Title: Q3U452 (ATP synthase subunit alpha), Mus musculus

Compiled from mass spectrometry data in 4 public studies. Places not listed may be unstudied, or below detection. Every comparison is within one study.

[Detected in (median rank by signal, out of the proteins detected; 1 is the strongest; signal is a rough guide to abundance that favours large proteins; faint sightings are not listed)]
- tendon: no. 480 of 2300 (1 study)
- feces (microbial community with Mus musculus): no. 370 of 750 (1 study)
- cardiomyocytes: no. 600 of 910 (1 study)

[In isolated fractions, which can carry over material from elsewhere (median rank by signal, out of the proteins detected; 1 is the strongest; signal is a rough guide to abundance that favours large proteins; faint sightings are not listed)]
- striatum, synaptosomes: no. 150 of 7800 (1 study)